# Ovis aries JEQ12_011179, Ubiquitin thioesterase

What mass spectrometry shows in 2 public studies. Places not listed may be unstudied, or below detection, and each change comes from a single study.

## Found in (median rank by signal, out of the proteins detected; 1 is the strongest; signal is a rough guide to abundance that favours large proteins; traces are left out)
- liver: rank 2000 of 4800 (1 study)

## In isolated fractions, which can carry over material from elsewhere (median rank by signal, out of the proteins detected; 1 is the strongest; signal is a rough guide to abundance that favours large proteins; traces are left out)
- amniotic epithelial cells, culture medium: rank 520 of 2400 (1 study)
- amniotic epithelial cells, microvesicle-depleted culture medium: rank 540 of 2100 (1 study)